Human HEK293T lysate proteins captured by histone H1.2 mono-ubiquitylated at K206 versus unmodified H1.2

Lysine 206 lies in the long, disordered C-terminal tail of linker histone H1.2. Recombinant Strep-tagged H1.2 was joined to ubiquitin at this site by a non-cleavable click-chemistry linkage. This conjugate and unmodified H1.2 were used as baits to pull down proteins from HEK293T cell lysate.

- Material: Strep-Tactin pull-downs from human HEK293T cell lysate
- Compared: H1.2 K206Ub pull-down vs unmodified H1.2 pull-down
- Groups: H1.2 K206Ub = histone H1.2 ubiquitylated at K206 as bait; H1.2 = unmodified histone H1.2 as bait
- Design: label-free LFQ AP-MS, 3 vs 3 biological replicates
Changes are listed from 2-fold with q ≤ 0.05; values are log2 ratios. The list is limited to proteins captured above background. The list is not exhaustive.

Of 1687 proteins compared, 16 were higher and 2 lower in “H1.2 K206Ub” than in “H1.2”.

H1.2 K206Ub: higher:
gene	accession	protein_name	log2_ratio	consistent_replicates
NISCH	Q9Y2I1	Nischarin	+4.6	3/3
ARMC8	Q8IUR7	Armadillo repeat-containing protein 8	+3.8	3/3
USP7	Q93009	Ubiquitin carboxyl-terminal hydrolase 7	+3.3	3/3
RANBP9	Q96S59	Ran-binding protein 9	+3.3	3/3
COPS7A	Q9UBW8	COP9 signalosome complex subunit 7a	+2.8	3/3
GPS1	Q13098	COP9 signalosome complex subunit 1	+2.6	3/3
CUL4A	Q13619	Cullin-4A	+2.4	3/3
CUL4B	Q13620	Cullin-4B	+2.3	3/3
COPS2	P61201	COP9 signalosome complex subunit 2	+2.1	3/3
UBE2O	Q9C0C9	(E3-independent) E2 ubiquitin-conjugating enzyme	+2.0	3/3
HUWE1	Q7Z6Z7	E3 ubiquitin-protein ligase HUWE1	+1.9	3/3
COPS6	Q7L5N1	COP9 signalosome complex subunit 6	+1.9	3/3
COPS7B	Q9H9Q2	COP9 signalosome complex subunit 7b	+1.9	3/3
COPS8	Q99627	COP9 signalosome complex subunit 8	+1.8	3/3
COPS5	Q92905	COP9 signalosome complex subunit 5	+1.7	3/3
COPS4	Q9BT78	COP9 signalosome complex subunit 4	+1.6	3/3

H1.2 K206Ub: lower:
gene_name	accession	name	log2_ratio	consistent_replicates
DCAF1	Q9Y4B6	DDB1- and CUL4-associated factor 1	-1.7	3/3
NUP153	P49790	Nuclear pore complex protein Nup153	-1.6	3/3

Proteins that bind more to the ubiquitylated bait include COP9 signalosome subunits, CUL4A and CUL4B, USP7, HUWE1 and UBE2O, along with ARMC8 and RANBP9 of the CTLH ubiquitin ligase complex. Relatively few proteins differ, so ubiquitin at this tail site changes the bound set less than ubiquitin at the other sites tested.